**Dimethylargininase (DDAH2), Canis lupus**

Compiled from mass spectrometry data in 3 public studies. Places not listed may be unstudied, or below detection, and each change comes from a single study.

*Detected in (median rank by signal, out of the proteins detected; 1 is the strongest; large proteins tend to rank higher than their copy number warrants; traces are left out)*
mammary tumor — no. 410 of 2000 (1 study)
endothelial colony-forming cells — no. 1500 of 7200 (1 study)

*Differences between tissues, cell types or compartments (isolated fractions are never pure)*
pooled cerebrospinal fluid from dogs; SEC fraction 3 (EV-enriched) vs intact CSF: 15× higher (n=3)
pooled cerebrospinal fluid from dogs; SEC fraction 3 vs SEC fraction 5: 37× higher (n=3)